## Lipase maturation factor (LMF1) in Gallus gallus

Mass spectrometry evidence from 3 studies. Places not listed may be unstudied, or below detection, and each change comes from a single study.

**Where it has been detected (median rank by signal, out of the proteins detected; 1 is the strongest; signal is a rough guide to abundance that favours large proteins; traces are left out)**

- liver — rank 2000 of 5300 (1 study)
- brain — rank 3900 of 6300 (1 study)

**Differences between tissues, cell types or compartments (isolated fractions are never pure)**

- Gallus gallus embryo cells; migrasomes (collagen) vs cell body: 4.7× higher (n=3)
- Gallus gallus embryo cells; migrasomes (trypsin) vs cell body: 3.5× higher (n=2)